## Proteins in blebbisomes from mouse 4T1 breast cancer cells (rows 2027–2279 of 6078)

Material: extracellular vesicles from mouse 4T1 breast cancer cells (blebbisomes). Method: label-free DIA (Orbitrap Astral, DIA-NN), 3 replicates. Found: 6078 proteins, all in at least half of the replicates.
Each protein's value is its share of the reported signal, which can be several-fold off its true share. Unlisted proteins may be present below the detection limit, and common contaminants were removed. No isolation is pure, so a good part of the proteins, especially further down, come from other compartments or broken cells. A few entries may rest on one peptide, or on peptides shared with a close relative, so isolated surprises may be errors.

2027. Rhob (Rho-related GTP-binding protein RhoB)  55 ppm, known location: late endosome membrane and cell membrane
2028. Slc11a2 (Natural resistance-associated macrophage protein 2)  54 ppm, known location: Golgi and early endosome membrane
2029. Arhgef38 (Rho guanine nucleotide exchange factor 38)  54 ppm
2030. Lamtor1 (Ragulator complex protein LAMTOR1)  54 ppm, known location: lysosome and late endosome membrane
2031. Dctn1 (Dynactin subunit 1)  54 ppm, known location: cytoplasm and cytoskeleton
2032. Bub3 (Mitotic checkpoint protein BUB3)  54 ppm, known location: nucleus and chromosome
2033. Diaph1 (Protein diaphanous homolog 1)  54 ppm, known location: cell membrane and cell projection
2034. Ifi30 (Gamma-interferon-inducible lysosomal thiol reductase)  54 ppm, known location: secreted and lysosome
2035. Rab34 (Ras-related protein Rab-34)  54 ppm, known location: cytoplasm and Golgi
2036. Vamp3 (Vesicle-associated membrane protein 3)  54 ppm, known location: early endosome membrane and recycling endosome membrane
2037. Ddx21 (Nucleolar RNA helicase 2)  54 ppm, known location: nucleus and nucleolus
2038. Rexo2 (Oligoribonuclease, mitochondrial)  54 ppm, known location: mitochondrion and cytoplasm
2039. Bckdhb (2-oxoisovalerate dehydrogenase subunit beta, mitochondrial)  54 ppm, known location: mitochondrion
2040. Ccn2 (CCN family member 2)  54 ppm, known location: secreted and extracellular space
2041. Sdhaf2 (Succinate dehydrogenase assembly factor 2, mitochondrial)  54 ppm, known location: mitochondrion
2042. Appl1 (DCC-interacting protein 13-alpha)  54 ppm, known location: early endosome membrane and nucleus
2043. Rnf213 (E3 ubiquitin-protein ligase RNF213)  54 ppm, known location: cytoplasm and cytosol
2044. Erbb2 (Receptor tyrosine-protein kinase erbB-2)  54 ppm, known location: cell membrane and cell projection
2045. Nfkb2 (Nuclear factor NF-kappa-B p100 subunit)  54 ppm, known location: nucleus and cytoplasm
2046. Gtpbp3 (5-taurinomethyluridine-[tRNA] synthase subunit GTPB3, mitochondrial)  54 ppm, known location: mitochondrion
2047. Maged1 (Melanoma-associated antigen D1)  54 ppm, known location: nucleus and cytoplasm
2048. Taldo1 (Transaldolase)  54 ppm, known location: nucleus and cytoplasm
2049. Ssr3 (Translocon-associated protein subunit gamma)  54 ppm, known location: endoplasmic reticulum
2050. Capn1 (Calpain-1 catalytic subunit)  54 ppm, known location: cytoplasm and cell membrane
2051. Rhot1 (Mitochondrial Rho GTPase 1)  54 ppm, known location: mitochondrion
2052. Wasf2 (Actin-binding protein WASF2)  54 ppm, known location: cytoplasm and cytoskeleton
2053. Abcf2 (ATP-binding cassette sub-family F member 2)  53 ppm
2054. Tnfrsf22 (Tumor necrosis factor receptor superfamily member 22)  53 ppm, known location: cell membrane and secreted
2055. Macrod1 (ADP-ribose glycohydrolase MACROD1)  53 ppm, known location: nucleus
2056. Mterf3 (Transcription termination factor 3, mitochondrial)  53 ppm, known location: mitochondrion
2057. Myo18a (Unconventional myosin-XVIIIa)  53 ppm, known location: Golgi and cytoplasm
2058. Pex11b (Peroxisomal membrane protein 11B)  53 ppm, known location: peroxisome
2059. Pptc7 (Protein phosphatase PTC7 homolog)  53 ppm, known location: mitochondrion
2060. Snrnp200 (U5 small nuclear ribonucleoprotein 200 kDa helicase)  53 ppm, known location: nucleus
2061. Ndufa1 (NADH dehydrogenase [ubiquinone] 1 alpha subcomplex subunit 1)  53 ppm, known location: mitochondrion
2062. Hmgb1 (High mobility group protein B1)  53 ppm, known location: nucleus and cytoplasm
2063. Srp68 (Signal recognition particle subunit SRP68)  53 ppm, known location: cytoplasm and nucleus
2064. Padi4 (Protein-arginine deiminase type-4)  53 ppm, known location: cytoplasm and nucleus
2065. Twf1 (Twinfilin-1)  53 ppm, known location: cytoplasm and cytoskeleton
2066. Mcub (Calcium uniporter regulatory subunit MCUb, mitochondrial)  53 ppm, known location: mitochondrion
2067. Aida (Axin interactor, dorsalization-associated protein)  53 ppm
2068. Cbr4 (3-oxoacyl-[acyl-carrier-protein] reductase)  53 ppm, known location: mitochondrion
2069. Nudt9 (ADP-ribose pyrophosphatase, mitochondrial)  53 ppm, known location: mitochondrion
2070. Serpinb6 (Serpin B6)  53 ppm, known location: cytoplasm
2071. Kcnk1 (Potassium channel subfamily K member 1)  53 ppm, known location: cell membrane and recycling endosome
2072. Tomm5 (Mitochondrial import receptor subunit TOM5 homolog)  53 ppm, known location: mitochondrion
2073. Spryd7 (SPRY domain-containing protein 7)  53 ppm
2074. Clta (Clathrin light chain A)  53 ppm, known location: cytoplasmic vesicle membrane and membrane
2075. H2-Aa (H-2 class II histocompatibility antigen, A-K alpha chain)  53 ppm, known location: membrane
2076. Serinc2 (Serine incorporator 2)  52 ppm, known location: cell membrane
2077. Cnot1 (CCR4-NOT transcription complex subunit 1)  52 ppm, known location: cytoplasm and p-body
2078. Ercc6l (DNA excision repair protein ERCC-6-like)  52 ppm, known location: chromosome and centromere
2079. Igf1r (Insulin-like growth factor 1 receptor)  52 ppm, known location: cell membrane
2080. Gpam (Glycerol-3-phosphate acyltransferase 1, mitochondrial)  52 ppm, known location: mitochondrion
2081. Lta4h (Leukotriene A-4 hydrolase)  52 ppm, known location: cytoplasm
2082. Alg10b (Dol-P-Glc:Glc(2)Man(9)GlcNAc(2)-PP-Dol alpha-1,2-glucosyltransferase)  52 ppm, known location: endoplasmic reticulum
2083. Pdp1 ([Pyruvate dehydrogenase [acetyl-transferring]]-phosphatase 1, mitochondrial)  52 ppm, known location: mitochondrion
2084. Mtres1 (Mitochondrial transcription rescue factor 1)  52 ppm, known location: mitochondrion
2085. Cpne1 (Copine-1)  52 ppm, known location: nucleus and cytoplasm
2086. Tefm (Transcription elongation factor, mitochondrial)  52 ppm, known location: mitochondrion
2087. Mtmr2 (Phosphatidylinositol-3,5-bisphosphate 3-phosphatase MTMR2)  52 ppm, known location: cytoplasm and early endosome membrane
2088. Ipo9 (Importin-9)  52 ppm, known location: cytoplasm and nucleus
2089. Tspan9 (Tetraspanin-9)  52 ppm, known location: membrane
2090. Drg1 (Developmentally-regulated GTP-binding protein 1)  52 ppm, known location: nucleus and cytoplasm
2091. Anxa8 (Annexin A8)  52 ppm
2092. Faah (Fatty-acid amide hydrolase 1)  51 ppm, known location: endoplasmic reticulum and Golgi
2093. Pign (GPI ethanolamine phosphate transferase 1)  51 ppm, known location: endoplasmic reticulum
2094. Rsu1 (Ras suppressor protein 1)  51 ppm
2095. Cops5 (COP9 signalosome complex subunit 5)  51 ppm, known location: cytoplasm and cytosol
2096. Syngr2 (Synaptogyrin-2)  51 ppm, known location: cytoplasmic vesicle membrane and cytoplasmic vesicle
2097. Itm2b (Integral membrane protein 2B)  51 ppm, known location: Golgi and cell membrane
2098. Slc35b1 (Solute carrier family 35 member B1)  51 ppm, known location: endoplasmic reticulum
2099. Tnpo2 (Transportin-2)  51 ppm, known location: cytoplasm and nucleus
2100. Hdgf (Hepatoma-derived growth factor)  51 ppm, known location: nucleus and cytoplasm
2101. Isca2 (Iron-sulfur cluster assembly 2 homolog, mitochondrial)  51 ppm, known location: mitochondrion
2102. Slc25a40 (Mitochondrial glutathione transporter SLC25A40)  51 ppm, known location: mitochondrion
2103. Mark2 (Serine/threonine-protein kinase MARK2)  51 ppm, known location: cell membrane and lateral cell membrane
2104. Utp20 (Small subunit processome component 20 homolog)  51 ppm, known location: nucleus and nucleolus
2105. Msrb2 (Methionine-R-sulfoxide reductase B2, mitochondrial)  51 ppm, known location: mitochondrion
2106. Cdk4 (Cyclin-dependent kinase 4)  51 ppm, known location: cytoplasm and nucleus
2107. Alad (Delta-aminolevulinic acid dehydratase)  51 ppm, known location: cytoplasm and cytosol
2108. Rcn2 (Reticulocalbin-2)  51 ppm, known location: endoplasmic reticulum
2109. Abr (Active breakpoint cluster region-related protein)  50 ppm, known location: cell projection and dendritic spine
2110. Rabggta (Geranylgeranyl transferase type-2 subunit alpha)  50 ppm
2111. Ube2e3 (Ubiquitin-conjugating enzyme E2 E3)  50 ppm, known location: nucleus and cytoplasm
2112. Tmem132a (Transmembrane protein 132A)  50 ppm, known location: Golgi and endoplasmic reticulum
2113. Acox1 (Peroxisomal acyl-coenzyme A oxidase 1)  50 ppm, known location: peroxisome
2114. Gls2 (Glutaminase liver isoform, mitochondrial)  50 ppm, known location: mitochondrion
2115. Glipr2 (Golgi-associated plant pathogenesis-related protein 1)  50 ppm, known location: Golgi
2116. Inpp5a (Inositol polyphosphate-5-phosphatase A)  50 ppm, known location: cell membrane and cell projection
2117. Rps15 (Small ribosomal subunit protein uS19)  50 ppm, known location: cytoplasm
2118. Dctn3 (Dynactin subunit 3)  50 ppm, known location: cytoplasm and cytoskeleton
2119. Nisch (Nischarin)  50 ppm, known location: cell membrane and cytoplasm
2120. Flad1 (FAD synthase)  50 ppm, known location: cytoplasm
2121. Ppt1 (Palmitoyl-protein thioesterase 1)  50 ppm, known location: lysosome and secreted
2122. G3bp1 (Ras GTPase-activating protein-binding protein 1)  50 ppm, known location: cytoplasm and cytosol
2123. Pdcd10 (Programmed cell death protein 10)  50 ppm, known location: cytoplasm and Golgi
2124. Krtcap2 (Dolichyl-diphosphooligosaccharide--protein glycosyltransferase subunit KCP2)  50 ppm, known location: endoplasmic reticulum
2125. Plcd3 (1-phosphatidylinositol 4,5-bisphosphate phosphodiesterase delta-3)  50 ppm, known location: membrane and cytoplasm
2126. Ddx39b (Spliceosome RNA helicase Ddx39b)  50 ppm, known location: nucleus and cytoplasm
2127. Copb2 (Coatomer subunit beta')  50 ppm, known location: cytoplasm and cytosol
2128. Psmb2 (Proteasome subunit beta type-2)  50 ppm, known location: cytoplasm and nucleus
2129. Tusc3 (Dolichyl-diphosphooligosaccharide--protein glycosyltransferase subunit TUSC3)  50 ppm, known location: endoplasmic reticulum
2130. Uqcc5 (Ubiquinol-cytochrome c reductase complex assembly factor 5)  50 ppm, known location: mitochondrion
2131. Abhd4 ((Lyso)-N-acylphosphatidylethanolamine lipase)  49 ppm
2132. Gyg1 (Glycogenin-1)  49 ppm, known location: cytoplasm and nucleus
2133. Kiaa2013 (Uncharacterized protein KIAA2013)  49 ppm, known location: membrane
2134. Bace1 (Beta-secretase 1)  49 ppm, known location: cell membrane and Golgi
2135. Gatd3 (Glutamine amidotransferase-like class 1 domain-containing protein 3, mitochondrial)  49 ppm, known location: mitochondrion
2136. Acot8 (Acyl-coenzyme A thioesterase 8)  49 ppm, known location: peroxisome
2137. Pfdn6 (Prefoldin subunit 6)  49 ppm
2138. Nudt19 (Acyl-coenzyme A diphosphatase NUDT19)  49 ppm, known location: peroxisome
2139. Nop58 (Nucleolar protein 58)  49 ppm, known location: nucleus and nucleolus
2140. Tnks1bp1 (182 kDa tankyrase-1-binding protein)  49 ppm, known location: nucleus and cytoplasm
2141. Eps15l1 (Epidermal growth factor receptor substrate 15-like 1)  49 ppm, known location: cell membrane and nucleus
2142. Ccdc90b (Coiled-coil domain-containing protein 90B, mitochondrial)  49 ppm, known location: mitochondrion
2143. Eloc (Elongin-C)  49 ppm, known location: nucleus
2144. Fxyd5 (FXYD domain-containing ion transport regulator 5)  49 ppm, known location: cell membrane and basolateral cell membrane
2145. Mtx1 (Metaxin-1)  49 ppm, known location: mitochondrion
2146. Ptpn9 (Tyrosine-protein phosphatase non-receptor type 9)  49 ppm, known location: cytoplasm
2147. Apbb1ip (Amyloid beta A4 precursor protein-binding family B member 1-interacting protein)  49 ppm, known location: cell membrane and cell projection
2148. Hspa4l (Heat shock 70 kDa protein 4L)  49 ppm, known location: cytoplasm and nucleus
2149. Trpm4 (Transient receptor potential cation channel subfamily M member 4)  49 ppm, known location: cell membrane and endoplasmic reticulum
2150. Uso1 (General vesicular transport factor p115)  49 ppm, known location: cytoplasm and cytosol
2151. Nudt21 (Cleavage and polyadenylation specificity factor subunit 5)  49 ppm, known location: nucleus and cytoplasm
2152. Fitm2 (Acyl-coenzyme A diphosphatase FITM2)  49 ppm, known location: endoplasmic reticulum
2153. Kdm1a (Lysine-specific histone demethylase 1A)  49 ppm, known location: nucleus and chromosome
2154. Cndp2 (Cytosolic non-specific dipeptidase)  49 ppm, known location: cytoplasm
2155. Lcn2 (Neutrophil gelatinase-associated lipocalin)  49 ppm, known location: secreted and cytoplasmic granule lumen
2156. Polr2a (DNA-directed RNA polymerase II subunit RPB1)  49 ppm, known location: nucleus and cytoplasm
2157. Bin1 (Myc box-dependent-interacting protein 1)  49 ppm, known location: nucleus and cytoplasm
2158. Mmp15 (Matrix metalloproteinase-15)  49 ppm, known location: membrane
2159. Cul3 (Cullin-3)  49 ppm, known location: nucleus and Golgi
2160. Ano1 (Anoctamin-1)  49 ppm, known location: apical cell membrane and presynapse
2161. Mrps18b (Small ribosomal subunit protein mS40)  49 ppm, known location: mitochondrion
2162. Abca3 (Phospholipid-transporting ATPase ABCA3)  48 ppm, known location: endosome and multivesicular body membrane
2163. Ptpn11 (Tyrosine-protein phosphatase non-receptor type 11)  48 ppm, known location: cytoplasm
2164. Snx5 (Sorting nexin-5)  48 ppm, known location: endosome and early endosome
2165. Hdlbp (Vigilin)  48 ppm, known location: cytoplasm and nucleus
2166. Ptpn23 (Tyrosine-protein phosphatase non-receptor type 23)  48 ppm, known location: nucleus and cytoplasm
2167. Cybc1 (Cytochrome b-245 chaperone 1)  48 ppm, known location: endoplasmic reticulum
2168. Camk2d (Calcium/calmodulin-dependent protein kinase type II subunit delta)  48 ppm, known location: cell membrane and sarcolemma
2169. Ndc1 (Nucleoporin NDC1)  48 ppm, known location: nucleus and nuclear pore complex
2170. Ptgr3 (Prostaglandin reductase-3)  48 ppm, known location: peroxisome
2171. Atpaf1 (ATP synthase mitochondrial F1 complex assembly factor 1)  48 ppm, known location: mitochondrion
2172. Afg1l (AFG1-like ATPase)  48 ppm, known location: mitochondrion
2173. Naa25 (N-alpha-acetyltransferase 25, NatB auxiliary subunit)  48 ppm, known location: cytoplasm
2174. Sec31a (Protein transport protein Sec31A)  48 ppm, known location: cytoplasm and cytoplasmic vesicle
2175. Acad10 (Acyl-CoA dehydrogenase family member 10)  48 ppm
2176. Nme3 (Nucleoside diphosphate kinase 3)  48 ppm, known location: mitochondrion and cytoplasm
2177. Cbfb (Core-binding factor subunit beta)  48 ppm, known location: nucleus
2178. Bpnt2 (Golgi-resident adenosine 3',5'-bisphosphate 3'-phosphatase)  48 ppm, known location: Golgi
2179. Myo7a (Unconventional myosin-VIIa)  48 ppm, known location: cytoplasm and cell cortex
2180. Plekhg3 (Pleckstrin homology domain-containing family G member 3)  48 ppm, known location: cytoplasm and cytoskeleton
2181. H2-Ab1 (H-2 class II histocompatibility antigen, A-S beta chain)  48 ppm, known location: membrane
2182. Plod1 (Procollagen-lysine,2-oxoglutarate 5-dioxygenase 1)  48 ppm, known location: rough endoplasmic reticulum membrane
2183. Atox1 (Copper transport protein ATOX1)  48 ppm
2184. Amfr (E3 ubiquitin-protein ligase AMFR)  48 ppm, known location: endoplasmic reticulum
2185. Ado (2-aminoethanethiol dioxygenase)  48 ppm
2186. Macf1 (Microtubule-actin cross-linking factor 1, isoforms 1/2/3/4)  48 ppm, known location: cytoplasm and cytoskeleton
2187. Bola1 (BolA-like protein 1)  48 ppm, known location: mitochondrion
2188. Myo9b (Unconventional myosin-IXb)  48 ppm, known location: cytoplasm and cell cortex
2189. Coa7 (Cytochrome c oxidase assembly factor 7)  47 ppm, known location: mitochondrion
2190. Trip10 (Cdc42-interacting protein 4)  47 ppm, known location: cytoplasm and cytoskeleton
2191. Ubtd1 (Ubiquitin domain-containing protein 1)  47 ppm
2192. Cavin3 (Caveolae-associated protein 3)  47 ppm, known location: cytoplasm and cytosol
2193. Egfr (Epidermal growth factor receptor)  47 ppm, known location: cell membrane and endoplasmic reticulum
2194. Prkag1 (5'-AMP-activated protein kinase subunit gamma-1)  47 ppm
2195. Tmod3 (Tropomodulin-3)  47 ppm, known location: cytoplasm and cytoskeleton
2196. Prcp (Lysosomal Pro-X carboxypeptidase)  47 ppm, known location: lysosome
2197. Csk (Tyrosine-protein kinase CSK)  47 ppm, known location: cytoplasm and cell membrane
2198. Faf2 (FAS-associated factor 2)  47 ppm, known location: cytoplasm and lipid droplet
2199. Thop1 (Thimet oligopeptidase)  47 ppm, known location: cytoplasm
2200. Ahcyl1 (S-adenosylhomocysteine hydrolase-like protein 1)  47 ppm, known location: endoplasmic reticulum and cytoplasm
2201. Sec23ip (SEC23-interacting protein)  47 ppm, known location: cytoplasmic vesicle and copii-coated vesicle membrane
2202. B4galt1 (Beta-1,4-galactosyltransferase 1)  47 ppm, known location: Golgi and cell membrane
2203. Cops3 (COP9 signalosome complex subunit 3)  47 ppm, known location: cytoplasm and nucleus
2204. Tor1a (Torsin-1A)  47 ppm, known location: endoplasmic reticulum and nucleus
2205. Rps7 (Small ribosomal subunit protein eS7)  47 ppm, known location: cytoplasm and cytoskeleton
2206. Fam185a (Protein FAM185A)  47 ppm
2207. Acsf2 (Medium-chain acyl-CoA ligase ACSF2, mitochondrial)  47 ppm, known location: mitochondrion
2208. Ikbip (Inhibitor of nuclear factor kappa-B kinase-interacting protein)  47 ppm, known location: endoplasmic reticulum
2209. Pcbd2 (Pterin-4-alpha-carbinolamine dehydratase 2)  46 ppm
2210. Gatb (Glutamyl-tRNA(Gln) amidotransferase subunit B, mitochondrial)  46 ppm, known location: mitochondrion
2211. Arfgap3 (ADP-ribosylation factor GTPase-activating protein 3)  46 ppm, detected in 2 of 3, known location: cytoplasm and Golgi
2212. Tes (Testin)  46 ppm, known location: cytoplasm and cell junction
2213. Casp6 (Caspase-6)  46 ppm, known location: cytoplasm and nucleus
2214. Slc4a2 (Anion exchange protein 2)  46 ppm, known location: apical cell membrane and basolateral cell membrane
2215. Abcf1 (ATP-binding cassette sub-family F member 1)  46 ppm, known location: cytoplasm and nucleus
2216. Dpys (Dihydropyrimidinase)  46 ppm
2217. Coq3 (Ubiquinone biosynthesis O-methyltransferase, mitochondrial)  46 ppm, known location: mitochondrion
2218. Slc6a9 (Sodium- and chloride-dependent glycine transporter 1)  46 ppm, known location: cell membrane
2219. Gss (Glutathione synthetase)  46 ppm
2220. Ube4a (Ubiquitin conjugation factor E4 A)  46 ppm, known location: cytoplasm
2221. Mcm7 (DNA replication licensing factor MCM7)  46 ppm, known location: nucleus and chromosome
2222. Nudt5 (ADP-sugar pyrophosphatase)  46 ppm, known location: nucleus
2223. Polg2 (DNA polymerase subunit gamma-2)  46 ppm, known location: mitochondrion
2224. Dnajc7 (DnaJ homolog subfamily C member 7)  46 ppm, known location: cytoplasm and nucleus
2225. Fars2 (Phenylalanine--tRNA ligase, mitochondrial)  46 ppm, known location: mitochondrion
2226. Poglut3 (Protein O-glucosyltransferase 3)  46 ppm, known location: endoplasmic reticulum
2227. Llgl2 (LLGL scribble cell polarity complex component 2)  46 ppm, known location: cytoplasm
2228. Spns1 (Protein spinster homolog 1)  46 ppm, known location: lysosome
2229. Trip13 (Pachytene checkpoint protein 2 homolog)  46 ppm
2230. Ndufaf6 (NADH dehydrogenase (ubiquinone) complex I, assembly factor 6)  46 ppm, known location: mitochondrion
2231. Chmp3 (Charged multivesicular body protein 3)  46 ppm, known location: cytoplasm and cytosol
2232. Vars2 (Valine--tRNA ligase, mitochondrial)  46 ppm, known location: mitochondrion
2233. Lemd3 (Inner nuclear membrane protein Man1)  45 ppm, known location: nucleus
2234. Ctdsp2 (Carboxy-terminal domain RNA polymerase II polypeptide A small phosphatase 2)  45 ppm, known location: nucleus
2235. Gpr107 (Protein GPR107)  45 ppm, known location: cell membrane and Golgi
2236. Cul4b (Cullin-4B)  45 ppm, known location: cytoplasm and nucleus
2237. Nudcd1 (NudC domain-containing protein 1)  45 ppm, known location: cytoplasm and nucleus
2238. Sdf2 (Stromal cell-derived factor 2)  45 ppm, known location: secreted
2239. Cds2 (Phosphatidate cytidylyltransferase 2)  45 ppm, known location: endoplasmic reticulum
2240. Smdt1 (Essential MCU regulator, mitochondrial)  45 ppm, known location: mitochondrion
2241. Slc9a6 (Sodium/hydrogen exchanger 6)  45 ppm, known location: endosome membrane and recycling endosome membrane
2242. Praf2 (PRA1 family protein 2)  45 ppm, known location: endosome membrane
2243. Exoc3 (Exocyst complex component 3)  45 ppm, known location: cytoplasm and perinuclear region
2244. Snu13 (NHP2-like protein 1)  45 ppm, known location: nucleus and nucleolus
2245. Ilf2 (Interleukin enhancer-binding factor 2)  45 ppm, known location: nucleus and nucleolus
2246. Napg (Gamma-soluble NSF attachment protein)  45 ppm, known location: membrane and Golgi
2247. B3gnt3 (N-acetyllactosaminide beta-1,3-N-acetylglucosaminyltransferase 3)  45 ppm, known location: Golgi
2248. Ctbp2 (C-terminal-binding protein 2)  45 ppm, known location: nucleus and synapse
2249. Acsl3 (Fatty acid CoA ligase Acsl3)  45 ppm, known location: mitochondrion and peroxisome
2250. Psen1 (Presenilin-1)  45 ppm, known location: endoplasmic reticulum and Golgi
2251. Alg9 (Alpha-1,2-mannosyltransferase ALG9)  45 ppm, known location: endoplasmic reticulum
2252. Mrrf (Ribosome-recycling factor, mitochondrial)  45 ppm, known location: mitochondrion
2253. Eif1ax (Eukaryotic translation initiation factor 1A, X-chromosomal)  45 ppm, known location: cytoplasm
2254. Smcr8 (Guanine nucleotide exchange protein SMCR8)  45 ppm, known location: cytoplasm and nucleus
2255. Clcc1 (Chloride channel CLIC-like protein 1)  45 ppm, known location: endoplasmic reticulum
2256. Prkar1a (cAMP-dependent protein kinase type I-alpha regulatory subunit)  45 ppm, known location: cell membrane
2257. H2-Ea (H-2 class II histocompatibility antigen, E-D alpha chain)  45 ppm, known location: membrane
2258. Slc25a17 (Peroxisomal membrane protein PMP34)  45 ppm, known location: cytoplasm and peroxisome
2259. Sh3glb1 (Endophilin-B1)  45 ppm, known location: cytoplasm and Golgi
2260. Cers6 (Ceramide synthase 6)  45 ppm, known location: endoplasmic reticulum
2261. Dmd (Dystrophin)  45 ppm, known location: cell membrane and sarcolemma
2262. Adck5 (Uncharacterized aarF domain-containing protein kinase 5)  45 ppm, known location: membrane
2263. Rock2 (Rho-associated protein kinase 2)  45 ppm, known location: cytoplasm and cell membrane
2264. Agrn (Agrin)  45 ppm, known location: synapse and cell membrane
2265. Epdr1 (Mammalian ependymin-related protein 1)  45 ppm, known location: lysosome and secreted
2266. Grb2 (Growth factor receptor-bound protein 2)  45 ppm, known location: nucleus and cytoplasm
2267. Uap1 (UDP-N-acetylhexosamine pyrophosphorylase)  45 ppm, known location: cytoplasm and cytosol
2268. Snrpd1 (Small nuclear ribonucleoprotein Sm D1)  45 ppm, known location: cytoplasm and cytosol
2269. Rap1gds1 (Rap1 GTPase-GDP dissociation stimulator 1)  45 ppm, known location: cytoplasm and cytosol
2270. Pld1 (Phospholipase D1)  45 ppm, known location: cytoplasm and perinuclear region
2271. Qtrt1 (Queuine tRNA-ribosyltransferase catalytic subunit 1)  45 ppm, known location: cytoplasm and mitochondrion
2272. Epb41l1 (Band 4.1-like protein 1)  44 ppm, known location: cytoplasm and cytoskeleton
2273. Ampd2 (AMP deaminase 2)  44 ppm
2274. H6pd (GDH/6PGL endoplasmic bifunctional protein)  44 ppm, known location: endoplasmic reticulum
2275. Tubal3 (Tubulin alpha chain-like 3)  44 ppm, known location: cytoplasm and cytoskeleton
2276. Trim28 (Transcription intermediary factor 1-beta)  44 ppm, known location: nucleus
2277. Nfkb1 (Nuclear factor NF-kappa-B p105 subunit)  44 ppm, known location: cytoplasm and nucleus
2278. Slc38a7 (Sodium-coupled neutral amino acid transporter 7)  44 ppm, known location: lysosome and cell projection
2279. Lemd2 (LEM domain-containing protein 2)  44 ppm, known location: nucleus and cytoplasm